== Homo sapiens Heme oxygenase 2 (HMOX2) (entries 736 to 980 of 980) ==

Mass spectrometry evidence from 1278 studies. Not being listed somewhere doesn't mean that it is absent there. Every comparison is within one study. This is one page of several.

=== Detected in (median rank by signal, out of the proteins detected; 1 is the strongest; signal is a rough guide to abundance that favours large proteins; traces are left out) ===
JeKo-1 cells  no. 3800 of 5500 (1 study)
VCaP cells  no. 4000 of 6300 (2 studies, 3700 to 4400)

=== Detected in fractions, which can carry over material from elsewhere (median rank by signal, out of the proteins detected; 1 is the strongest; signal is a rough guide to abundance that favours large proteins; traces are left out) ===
HEK293T cells, SEC61b-positive ER membrane vesicles  no. 50 of 1700 (1 study)
SHEP21N cells, membranes  no. 93 of 3200 (1 study)
HEK293T cells, REEP5-positive ER membrane vesicles  no. 100 of 3700 (1 study)
P493-6 cells, membranes  no. 120 of 2700 (1 study)
lung adenocarcinoma cell lines, membranes  no. 110 of 2200 (1 study)
Kelly cells, plasma membrane  no. 170 of 3400 (1 study)
PC-3 cells, membranes  no. 200 of 4600 (1 study)
PNT2 cells, membranes  no. 170 of 3000 (1 study)
N/TERT keratinocytes, cell surface  no. 170 of 2800 (1 study)
K562 cells, mitochondria  no. 200 of 3100 (1 study)
MRC-5 cells, membranes  no. 200 of 2800 (1 study)
NGP cells, plasma membrane  no. 310 of 5500 (1 study)
myoblasts, membranes  no. 250 of 3000 (1 study)
HEK293T cells, lysosomes  no. 240 of 2700 (1 study)
glioblastoma cells, mitochondria-associated membranes  no. 460 of 7500 (1 study)
MDA-MB-231 cells, membranes  no. 380 of 4300 (1 study)
SK-N-AS cells, plasma membrane  no. 400 of 4400 (1 study)
rhabdomyosarcoma cells, membranes  no. 400 of 4500 (1 study)
IMR-5 cells, plasma membrane  no. 410 of 4500 (1 study)
SK-N-BE(2)-C cells, plasma membrane  no. 430 of 4900 (1 study)
umbilical vein endothelial cells, mitochondria  no. 360 of 2900 (1 study)
NLF cells, plasma membrane  no. 480 of 4300 (1 study)
SK-BR-3 cells, membranes  no. 400 of 2500 (1 study)
SH-SY5Y cells, plasma membrane  no. 570 of 4600 (1 study)
NCI-H358 cells in decellularized lung scaffold, extracellular matrix extract (Homo sapiens with Rattus norvegicus)  no. 470 of 3000 (1 study)
Caco-2 cells, membranes  no. 440 of 2600 (1 study)
ARPE-19 cells, late endosomes  no. 420 of 2400 (1 study)
LS1034 cells, culture medium  no. 660 of 5700 (1 study)
pancreatic cancer cell lines, nucleus  no. 460 of 2800 (1 study)
retinal pigment epithelium, mitochondria-enriched fraction  no. 580 of 4100 (1 study)
trophectoderm stem cells, nanovesicles  no. 410 of 2100 (1 study)
K562 cells, mitochondria insoluble fraction  no. 480 of 2700 (1 study)
HEK293F cells, microsomes  no. 560 of 3500 (1 study)
THP-1 macrophages, lipid droplets  no. 380 of 1600 (1 study)
HEK293T cells, microsomes  no. 800 of 6400 (1 study)
cerebral cortex, insoluble fraction  no. 350 of 1200 (1 study)
Ewing sarcoma xenograft tumors, plasma membrane (Homo sapiens with Mus musculus)  no. 440 of 1800 (1 study)
HCT116 cells, mitochondria  no. 540 of 2700 (1 study)
neuroblastoma xenograft, plasma membrane  no. 680 of 4300 (1 study)
A549 cells, early endosomes (Homo sapiens with Influenza A virus)  no. 910 of 7400 (1 study)
U2OS cells, mitochondrial membranes  no. 650 of 3600 (1 study)
HEK293 cells, mitochondria  no. 640 of 3400 (5 studies, 340 to 790)
HEK293T cells, extracellular vesicles  no. 740 of 4200 (1 study)
A549 cells, late endosomes (Homo sapiens with Influenza A virus)  no. 980 of 7200 (1 study)
HEK293T cells, gel filtration complex fractions  no. 450 of 1500 (1 study)
HCT116 cells, nucleus  no. 760 of 4100 (2 studies, 670 to 860)
HEK293T cells, mitochondria  no. 630 of 2800 (2 studies, 610 to 650)
fibroblasts, organelles  no. 1000 of 6700 (1 study)
K562 cells, lysosomes  no. 780 of 3700 (1 study)
HAP1 cells, mitochondria  no. 670 of 2700 (1 study)
16HBE14o- cells, microvesicles  no. 810 of 3800 (1 study)
NBL-S cells, plasma membrane  no. 920 of 4800 (1 study)
HPDE cells, culture medium  no. 580 of 2000 (1 study)
NCCIT cells, membranes  no. 770 of 3400 (1 study)
brain white matter, myelin  no. 910 of 4600 (1 study)
HCT116 cells, membranes  no. 840 of 3800 (1 study)
fibroblasts, organelles (Homo sapiens with Murine respirovirus)  no. 1100 of 6700 (1 study)
induced pluripotent stem cells, mitochondria-enriched membranes  no. 790 of 3300 (1 study)
cerebral cortex, synaptoneurosomes  no. 1000 of 5400 (1 study)
ascites, extracellular vesicles  no. 760 of 2900 (1 study)
NB-EBC1 cells, plasma membrane  no. 1000 of 5000 (1 study)
fibroblasts, mitochondria-enriched membranes  no. 810 of 3100 (1 study)
umbilical vein endothelial cells, mitochondria (Homo sapiens with Acinetobacter baumannii)  no. 760 of 2600 (1 study)
pancreatic cancer cell lines, cell surface  no. 900 of 3600 (1 study)
iPSC-derived astrocytes, extracellular vesicles (Homo sapiens with JC polyomavirus)  no. 920 of 3600 (1 study)
HCT116 cells, cytoplasm  no. 800 of 2700 (1 study)
liver, microsomes  no. 970 of 3800 (1 study)
spinal cord, synaptoneurosomes  no. 1200 of 5500 (1 study)
angular gyrus, sarkosyl-insoluble fraction  no. 1400 of 7500 (1 study)
HEK293 cells, soluble fraction  no. 1100 of 4300 (1 study)
U2OS cells, mitochondria-enriched membranes  no. 1000 of 3900 (1 study)
HEK293 cells, nucleoplasm  no. 1000 of 3700 (2 studies)
retina, RIPA buffer extract  no. 1100 of 4600 (1 study)
metastatic melanoma tissue, extracellular vesicles  no. 1300 of 6000 (1 study)
fibroblasts, nucleus (Homo sapiens with Murine respirovirus)  no. 1400 of 6600 (1 study)
K562 cells, NP-40-soluble fraction  no. 1300 of 5400 (1 study)
fibroblasts, nucleus  no. 1500 of 6600 (1 study)
cerebral cortex, microvessels  no. 1700 of 6100 (1 study)

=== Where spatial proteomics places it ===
endoplasmic reticulum  Flp-In 293 cells, MRC-5 cells, U2OS cells, liver, HEK293 cells, THP-1 cells, CFBE41o- cells, A549 cells

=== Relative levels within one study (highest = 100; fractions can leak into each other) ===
upper aerodigestive tract cancer cell lines 100, biliary tract cancer cell lines 77, pancreas cancer cell lines 68, pleura cancer cell lines 66, down to haematopoietic and lymphoid cancer cell lines 34
MDA-MB-157 cells 100, HCC38 cells 73, HCC1419 cells 69, T47D cells 65, down to CAL-51 cells 45
foreskin fibroblasts 100, induced pluripotent stem cells 74, embryoid bodies 52
HT-29 cells 100, RKO cells 69, induced pluripotent stem cells 44
A-498 cells 100, Caki-1 cells 75, ECRF24 cells 73, ACHN cells 56, down to Caki-2 cells 42
HL-60 cells 100, ME-1 cells 90, OCI-AML3 cells 64, PLB-985 cells 56, down to THP-1 cells 19
TALL-104 cells 100, MOLT-16 cells 84, A3 cells 68, MOLT-17 cells 62, down to HPB-ALL cells 10
SU.86.86 cells 100, KYSE-270 cells 37, TT cells 29, COR-L24 cells 7
NUGC cells 100, MKN cells 50, HFE cells 23
HUVEC 100, iPSC-derived endothelial cells 50, induced pluripotent stem cells 27
fractions of trophectoderm stem cells: nanovesicles 100, whole 28, extracellular vesicles 13
CAL-33 cells 100, Jurkat cells 50, HEK293T cells 46, SK-N-AS cells 26
HLE cells 100, HLF cells 86, HuH-6 cells 80, PH5CH hepatocytes 71, down to Huh7 cells 21
MCF7 cells 100, Jurkat cells 100, A431 cells 91, K562 cells 90, down to SK-MEL-147 cells 44
AsPC-1 cells 100, PANC-1 cells 99, SW1990 cells 78, Panc 10.05 cells 76, down to HPAC cells 21
HLE cells 100, HLF cells 85, Huh-6 cells 80, PH5CH cells 70, down to Huh7 cells 21
NCI-H1437 cells culture medium 100, NCI-H1975 cells culture medium 69, NCI-H23 cells culture medium 25
astrocytes 100, GIN28 cells 31, GIN31 cells 28, GIN8 cells 25
astrocytes membranes 100, GIN31 cells membranes 42, GIN28 cells membranes 38, GIN8 cells membranes 32
JHOC-5 cells 100, KURAMOCHI cells 50, IGROV1 cells 44, A2780 cells 44, down to OVSAHO cells 31
K562 cells 100, NOMO-1 cells 87, MOLM-16 cells 44
fractions of HEK293T cells: REEP5-positive ER membrane vesicles 100, microsomes 9, whole 3
fractions of HEK293T cells: SEC61b-positive ER membrane vesicles 100, microsomes 14, whole 6
fractions of MDA-MB-231 cells: large extracellular vesicles 100, blebbisomes 43, motile vesicles 35, small extracellular vesicles 22

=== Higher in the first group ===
ITM2B knockdown vs control, in migrasomes purified from human 786-O renal carcinoma cells: 1.7x (n=3)
SARS-CoV-2 infection vs mock, in primary human brain astrocytes cultured from healthy cortical tissue: 1.3x (n=3)
HIV-1 and SARS-CoV-2 co-infection vs mock, in primary human brain astrocytes cultured from healthy cortical tissue: 1.5x (n=3)
EBV infection (4 days) vs uninfected, in primary B cells isolated from human peripheral blood and cultured: 1.4x (n=3)
EBV infection (7 days) vs uninfected, in primary B cells isolated from human peripheral blood and cultured: 1.4x (n=3)
EBV infection (14 days) vs uninfected, in primary B cells isolated from human peripheral blood and cultured: 1.5x (n=3)
EBV infection (28 days) vs uninfected, in primary B cells isolated from human peripheral blood and cultured: 1.4x (n=3)
adipogenic differentiation (14 days) vs undifferentiated, in human bone marrow-derived mesenchymal stromal cells expanded in culture: 2.2x (n=5)
triple-negative breast tumor vs matched adjacent non-tumor tissue, in surgically resected breast tissue from patients with triple-negative breast cancer: 1.6x (n=9)
day 43 vs day 0 of differentiation, in human cerebral organoids derived from stem cells: 1.4x (n=4)
day 70 vs day 0 of differentiation, in human cerebral organoids derived from stem cells: 1.8x (n=4)
day 120 vs day 0 of differentiation, in human cerebral organoids derived from stem cells: 1.8x (n=4)
primary colorectal cancer tumour vs normal colon tissue, in formalin-fixed paraffin-embedded tissue from colorectal cancer patients: 1.5x (n=16)
colorectal adenocarcinoma vs matched benign colonic mucosa, in colorectal adenocarcinoma tissue of colorectal cancer patients vs colonic mucosa of colorectal cancer patients: 2x (n=15)
cortical organoids (IDMA medium) vs undifferentiated iPSCs, in 10-week cortical organoids differentiated from human induced pluripotent stem cells vs human induced pluripotent stem cells (UCLiOO017-A-1 line): 1.7x (n=3)
cortical organoids (BrainPhys medium) vs undifferentiated iPSCs, in 10-week cortical organoids differentiated from human induced pluripotent stem cells vs human induced pluripotent stem cells (UCLiOO017-A-1 line): 1.8x (n=3)
Torin plus ATR inhibitor vs Torin alone, in cultured human cells (FamC set): 1.5x (n=4)
STM METTL3 inhibitor vs DMSO, in cultured human cells: 1.6x (n=4)
hypoxia (1% O2, 1 week) vs normoxia (21% O2), in human HEK293 wild-type cells: 1.5x (n=3)
day 12 of hepatogenic differentiation vs day 0 undifferentiated, in human induced pluripotent stem cells undergoing hepatogenic differentiation: 2x (n=4)
day 12 of HC3X differentiation vs day 0 undifferentiated, in human induced pluripotent stem cells undergoing hepatogenic differentiation: 1.8x (n=4)
day 20 of HC3X differentiation vs day 0 undifferentiated, in human induced pluripotent stem cells undergoing hepatogenic differentiation: 2.1x (n=4)
HCMV infection (72 h) vs mock, in wild-type cells, in human HFF-1 foreskin fibroblasts: 1.6x (n=4)
HCMV infection (72 h) vs mock, in ZAP knockout cells, in human HFF-1 foreskin fibroblasts: 1.9x (n=4)
NCGC-6782 (1 µM, 24 h) vs DMSO, in human HT-1080 cells: 1.6x (n=4)
PHLDA1 silencing vs control shRNA, in human IMR-32 neuroblastoma cells stably transduced with shRNA lentivirus: 1.7x (n=5)
induced hepatocytes vs iPSCs, both control, in induced hepatocytes differentiated from human iPSCs in culture vs human induced pluripotent stem cells: 1.6x (n=5)
Ngn2-induced neurons (18 days) vs hiPSCs, in human hiPSC-derived Ngn2-induced neurons vs human hiPSCs: 2.7x (n=2)
ATG12 knockout vs wild type, in day-12 induced neurons derived from human H9 embryonic stem cells: 1.3x (n=3)
9 days of differentiation vs undifferentiated iPSCs, in human iPSC-derived NGN2-induced glial-free excitatory neurons (igNeurons) differentiated from iPSCs: 1.7x (n=3)
day 40 neurons vs undifferentiated iPSCs, in human iPSC-derived NGN2-induced glial-free excitatory neurons (igNeurons) differentiated from iPSCs: 3.1x (n=3)
ATG12 knockout vs wild type, in human H9 embryonic stem cell-derived induced neurons at day 20 of differentiation: 1.3x (n=4)
aneurysm tissue without thrombus vs control aorta, in infrarenal abdominal aorta tissue from human adults: 2.6x (n=5)
lesional vs non-lesional skin of psoriasis patients, in laser-microdissected inner epidermis (excluding stratum corneum) of human skin biopsies: 1.8x (n=8)
lesional psoriasis skin vs healthy control skin, in laser-microdissected inner epidermis (excluding stratum corneum) of human skin biopsies: 1.7x (n=8)
JC polyomavirus infection (day 14) vs mock infection, in small extracellular vesicles from the supernatant of human iPSC-derived astrocytes: 1.5x (n=4)
JC polyomavirus infection (day 21) vs mock infection, in small extracellular vesicles from the supernatant of human iPSC-derived astrocytes: 1.7x (n=4)
JC polyomavirus infection (day 28) vs mock infection, in small extracellular vesicles from the supernatant of human iPSC-derived astrocytes: 1.8x (n=4)
iPSC-derived endothelial cells (day 21) vs undifferentiated iPSCs, in human iPSC-derived endothelial cells vs human induced pluripotent stem cells: 1.9x (n=3)
day 5 vs day 0 of doxycycline-induced NGN3 differentiation, in human NGN3-inducible iPSC-derived neurons (NGN3m line) differentiated in culture: 2x (n=3)
day 5 vs day 3 of doxycycline-induced NGN3 differentiation, in human NGN3-inducible iPSC-derived neurons (NGN3m line) differentiated in culture: 1.8x (n=3)
day 4 of differentiation vs day 0 iPSCs, in human Ff-I01 iPSCs differentiated into hepatocyte-like cells in 2D culture: 2.4x (n=2)
day 7 of differentiation vs day 0 iPSCs, in human Ff-I01 iPSCs differentiated into hepatocyte-like cells in 2D culture: 3x (n=3)
day 9 of differentiation vs day 0 iPSCs, in human Ff-I01 iPSCs differentiated into hepatocyte-like cells in 2D culture: 2.4x (n=3)
day 11 of differentiation vs day 0 iPSCs, in human Ff-I01 iPSCs differentiated into hepatocyte-like cells in 2D culture: 2.5x (n=3); this study has 3 more such comparisons
10-fold excess cysteine vs complete medium (24 h), in human K562 cells: 1.7x (n=4)
alcohol-related cirrhosis vs healthy liver, in RIPA-soluble protein fraction of human liver tissue: 1.6x (n=11)
M1 macrophages vs monocytes, in monocyte-derived myeloid cells from healthy human blood donors vs monocytes from healthy human blood donors: 2.1x (n=3)
M2 macrophages vs monocytes, in monocyte-derived myeloid cells from healthy human blood donors vs monocytes from healthy human blood donors: 1.9x (n=3)
palbociclib (7 days) vs DMSO, in serum-containing medium, in human MDA-MB-231 breast cancer cells: 1.8x (n=2)
palbociclib (7 days) vs DMSO, serum-free medium for the last 24 h, in human MDA-MB-231 breast cancer cells: 1.8x (n=3)
palbociclib (7 days) vs DMSO, in serum-free culture medium of human MDA-MB-231 breast cancer cells: 2.8x (n=3)
E14 (1 µM, 18 h) vs DMSO, in human MM.1S multiple myeloma cells: 2.8x (n=4)
interleukin-4 (M2a polarisation) vs M-CSF-only control, in surface proteins of human monocyte-derived macrophages differentiated in culture from CD14+ blood monocytes: 2.4x (n=2)
day 59 duct-like organoids vs day 13 pancreatic progenitors, in pancreatic cells differentiated in vitro from human embryonic stem cell line HUES8: 1.6x (n=3)
500 nM brequinar (7 days) vs DMSO, in human PaTu-8902 pancreatic cancer cells: 1.9x (n=3)
5 uM brequinar (7 days) vs DMSO, in human PaTu-8902 pancreatic cancer cells: 2x (n=3)
12 h after enzymatic dissociation vs undissociated monolayer, in human induced pluripotent stem cell-derived retinal pigment epithelium monolayers: 1.7x (n=3)
48 h after enzymatic dissociation vs undissociated monolayer, in human induced pluripotent stem cell-derived retinal pigment epithelium monolayers: 1.7x (n=3)
FLCN knockout vs FLCN wild-type, in human RPTEC/TERT1 renal proximal tubular epithelial cells: 2.2x (n=3)
10 µM TBBPS vs DMSO (8 days), in in vitro differentiated human SGBS adipocytes: 1.6x (n=4)
retinoic acid in 10% FBS for 6 days vs undifferentiated, in human SH-SY5Y neuroblastoma cells: 1.6x (n=3)
2 days after wounding vs 1 day after wounding, in full-thickness skin biopsies from leg wounds of healthy older adults: 1.4x (n=14)
7 days after wounding vs 1 day after wounding, in full-thickness skin biopsies from leg wounds of healthy older adults: 1.3x (n=14)
FB23-2 (8 µM, 24 h) vs DMSO, in patient-derived SU-DIPGXIII diffuse midline glioma cells: 1.8x (n=3)
oxaliplatin vs untreated, both with scramble siRNA, in human SW620 colorectal cancer cells: 3.2x (n=3)
oxaliplatin vs untreated, both with OGT knockdown, in human SW620 colorectal cancer cells: 2.8x (n=3)
PMA-differentiated M0 macrophages vs undifferentiated THP-1 monocytes, in PMA-differentiated human THP-1 macrophages vs human THP-1 cells: 1.6x (n=3)
TBXT-inhibiting DARPin D4 vs control DARPin E3_5, both with IGFBP3 knockout, in human UM-Chor1 chordoma cells expressing Cas9: 1.6x (n=3)

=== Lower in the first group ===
22Rv1 prostate cancer cells vs benign RWPE-1 cells, both in MEM, in human 22Rv1 prostate cancer cells vs human RWPE-1 benign prostate epithelial cells: 2.1x (n=3)
TGS1 knockdown vs control shRNA, in human acute myeloid leukaemia cells: 1.6x (n=3)
Torin vs DMSO, in cultured human cells (FamC set): 1.8x (n=4)
Torin vs DMSO, in cultured human cells (FamB set): 1.3x (n=4)
120 days of differentiation vs undifferentiated stem cells, in human neocortex-derived neuroepithelial stem cell cultures: 2.4x (n=2)
embryoid bodies vs iPSCs, in embryoid bodies differentiated from human hi12 iPSCs vs human hi12 induced pluripotent stem cells: 1.4x (n=3)
late basophilic stage vs proerythroblast/early basophilic stage, in FACS-sorted erythroid cells from in vitro differentiation of human CD34+ hematopoietic stem and progenitor cells: 1.6x (n=4)
Alzheimer's disease (Braak 4-6) vs non-demented controls (Braak 0-3), in frontal cortex tissue homogenates from human donors: 1.6x (n=30)
cerebral amyloid angiopathy vs non-demented controls (Braak 0-3), in frontal cortex tissue homogenates from human donors: 1.9x (n=5)
USP18 knockout vs wild type, both treated with IFN, in human HAP1 cells: 1.5x (n=3)
gefitinib-resistant HCC827/GR vs parental HCC827, in human HCC827 lung adenocarcinoma cells: 2.8x (n=3)
COX6B1 knockout vs wild type, in human HEK293 cells: 1.9x (n=3)
ATP5F1B knockout vs wild type, in human HEK293 cells: 1.8x (n=3)
HNF4A DNA-binding domain deletion vs wild type, at day 9, in hepatic progenitor cells (day 9 of differentiation) derived from human embryonic stem cells: 2.2x (n=4)
HNF4A DNA-binding domain deletion vs wild type, at day 16, in immature hepatocytes (day 16 of differentiation) derived from human embryonic stem cells: 1.5x (n=4)
IQGAP1 knockout vs parental, in human HFE145 gastric epithelial cells: 2.2x (n=4)
PSTK knockout vs wild type, in human HT-1080 cells: 1.8x (n=5)
day 7 vs day 0 of differentiation, in human imBMEP-A immortalized bone marrow erythroid progenitor cells: 5.1x (n=8)
day 4 vs day 0 of neuronal differentiation, in H9 human embryonic stem cells differentiating into induced neurons by NGN2 induction: 1.4x (n=2)
day 6 vs day 0 of neuronal differentiation, in H9 human embryonic stem cells differentiating into induced neurons by NGN2 induction: 1.4x (n=2)
day 3 of neuronal differentiation vs undifferentiated iPSCs, in human KOLF2.1J iPSCs differentiated into neurons in culture: 1.7x (n=5)
LNCaP prostate cancer cells vs benign RWPE-1 cells, both in MEM, in human LNCaP prostate cancer cells vs human RWPE-1 benign prostate epithelial cells: 1.8x (n=3)
day 15 of differentiation vs day 0, wild type, in human LUHMES cells differentiated towards neurons in culture: 1.7x (n=3)
IGF1 supplementation vs none, day 8 of differentiation, in primary human myotubes differentiated in culture from skeletal muscle myoblasts in serum-free medium: 1.7x (n=4)
IGF1 supplementation vs none, day 9 of differentiation, in primary human myotubes differentiated in culture from skeletal muscle myoblasts in serum-free medium: 1.5x (n=4)
IGF1 supplementation vs none, day 10 of differentiation, in primary human myotubes differentiated in culture from skeletal muscle myoblasts in serum-free medium: 1.8x (n=4)
ONECUT2 induction with doxycycline vs uninduced, in human NCI-H510 small cell lung cancer cells with doxycycline-inducible ONECUT2: 1.7x (n=4)
day 21 neural stem cells vs day 0 iPSCs, in 3D neural stem cell spheroids derived from human SBAD2 iPSCs by neural induction vs human SBAD2 induced pluripotent stem cells: quantified only in hiPSC D0 (n=5)
acinar cell carcinoma vs normal, in formalin-fixed paraffin-embedded pancreas tissue from people: 1.8x (n=9)
PC3 prostate cancer cells vs benign RWPE-1 cells, both in MEM, in human PC3 prostate cancer cells vs human RWPE-1 benign prostate epithelial cells: 2x (n=3)
periprosthetic joint infection vs non-infectious arthroplasty failure, in sonicate fluid from arthroplasty components removed at revision surgery from people: 1.7x (n=24)
Sertoli cell only syndrome vs obstructive azoospermia with normal spermatogenesis, in formalin-fixed paraffin-embedded testis biopsies from men with azoospermia: 5x (n=9)

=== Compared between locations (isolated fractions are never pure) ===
embryonal carcinoma cells vs foreskin fibroblasts, in Homo sapiens: 1.5x higher (n=3)
primary adipocytes vs stromal vascular fraction, in Homo sapiens: 1.6x higher (n=7)
blood outgrowth endothelial cells vs umbilical vein endothelial cells, both untreated, in Homo sapiens: 1.7x higher (n=3)
density fraction 4 (endo-lysosomal-enriched EVs) vs fraction 1 (plasma membrane-enriched EVs), in extracellular vesicles isolated by density gradient from postmortem brain tissue of individuals with Alzheimer's disease: 3.5x higher (n=8)
membrane/organelle fraction vs cytosol, resting cells, in Homo sapiens CD4+ T cells: 4.9x higher (n=3)
nucleus vs cytoplasm in mock-infected cells, in Homo sapiens cultured cells: 21x lower (n=4)
cultured fibroblasts vs cultured keratinocytes, in Homo sapiens: 5.1x lower (n=5)
epithelium overlying fibroblastic foci vs IPF alveoli, in laser-capture microdissected formalin-fixed lung tissue from humans: 2.5x higher (n=11)
fibroblasts vs embryonic stem cells, in Homo sapiens: 1.7x higher (n=3)
fibroblasts vs iPSCs, in Homo sapiens: 1.4x higher (n=3)
foreskin fibroblasts vs H9 embryonic stem cells, in Homo sapiens: 1.4x higher (n=3)
foreskin fibroblasts vs HS980 embryonic stem cells, in Homo sapiens: 1.3x higher (n=3)
HCT116 vs HCT15 cells, both with BSA vehicle, in Homo sapiens: 1.8x lower (n=6)
nuclear fraction vs cytoplasmic fraction, in Homo sapiens HEK293F cells: 2.6x lower (n=4)
microsomes vs cell lysate, in human HEK293T cells expressing cleavable epitope-tagged REEP5: 2.7x higher (n=3)
microsomes vs cell lysate, in human HEK293T cells expressing cleavable epitope-tagged SEC61b: 2.3x higher (n=3)
HepG2 cells vs PH5CH hepatocytes, in Homo sapiens: 1.5x lower (n=3)
HT-29 cells vs iPSCs, in Homo sapiens: 2.3x higher (n=3)
Huh-7 Lunet hepatoma cells vs HEK293 cells, in Homo sapiens: 2.5x lower (n=4)
HUVECs vs iPSCs, in Homo sapiens: 3.4x higher (n=3)
30,000 g pellet vs 10,000 g pellet, in extracellular vesicles from conditioned medium of human Jurkat cells: 3x lower (n=3)
100,000 g pellet vs 10,000 g pellet, in extracellular vesicles from conditioned medium of human Jurkat cells: 3.3x lower (n=3)
KURAMOCHI vs OVSAHO cells, in Homo sapiens: 1.6x higher (n=6)
blood vessels vs alveoli, in laser-microdissected formalin-fixed paraffin-embedded lung sections from people with idiopathic pulmonary fibrosis: 7.1x higher (n=3)
MoVes vs small EVs, in extracellular vesicles from human MDA-MB-231 breast cancer cells: 1.6x higher (n=3)
nucleus vs cytosol, in human neural stem cells: 1.5x higher (n=4)
hSYN1::dTomato+ neurons vs SOX2::EGFP+ progenitors at day 40, in Homo sapiens: 1.4x higher (n=3)
hSYN1::dTomato+ neurons vs SOX2::EGFP+ progenitors at day 90, in Homo sapiens: 1.3x higher (n=3)
stroma vs tumor epithelium, in Homo sapiens: 1.9x lower (n=15)
RKO cells vs iPSCs, in Homo sapiens: 1.5x higher (n=3)
extruded nanovesicles vs whole cell lysate, in Homo sapiens trophectoderm stem cells: 2.9x higher (n=5)
extracellular vesicles vs whole cell lysate, in Homo sapiens trophectoderm stem cells: 2x lower (n=6)
type 2 vs type 1 fibres, before training, in Homo sapiens: 1.7x higher (n=5)

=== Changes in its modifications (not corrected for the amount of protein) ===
K214 ubiquitination (GlyGly-Lys) (P30519): SARS-CoV-2 infection (24 h) vs mock, in human A549-ACE2 cells: 1.9x higher (n=4)
K259 ubiquitination (GlyGly-Lys) (P30519): SARS-CoV-2 infection (24 h) vs mock, in human A549-ACE2 cells: 1.8x higher (n=4)
S19 phosphorylation (P30519): vvDD-IL2 vaccinia virus infection vs mock, in human PANC-1 pancreatic carcinoma cells: 2x higher (n=4)
S2 phosphorylation (P30519): vvDD-IL2 vaccinia virus infection vs mock, in human PANC-1 pancreatic carcinoma cells: 2.1x higher (n=4)
S2 phosphorylation (P30519): DYRK1A(WT)-SFB overexpression vs parental, in human RPE-1 retinal pigment epithelial cells: 1.9x higher (n=4)
S2 phosphorylation (P30519): kinase-dead DYRK1A(K188R)-SFB vs wild-type DYRK1A-SFB overexpression, in human RPE-1 retinal pigment epithelial cells: 1.7x lower (n=4)